## Danio rerio hnrnpa1b, Heterogeneous nuclear ribonucleoprotein A1

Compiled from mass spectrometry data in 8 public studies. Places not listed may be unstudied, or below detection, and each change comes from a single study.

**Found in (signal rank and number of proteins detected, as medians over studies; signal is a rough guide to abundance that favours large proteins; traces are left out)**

endothelial cells	#150 of 2000 (1 study)
larval trunk	#260 of 5700 (1 study)
PAC2 cells	#370 of 6400 (1 study)
larva	#510 of 6000 (1 study)
atrium	#600 of 5300 (1 study)
ventricle	#650 of 5000 (1 study)
liver	#1500 of 5200 (1 study)
eye	#1200 of 2700 (1 study)
sperm	#1700 of 4700 (1 study)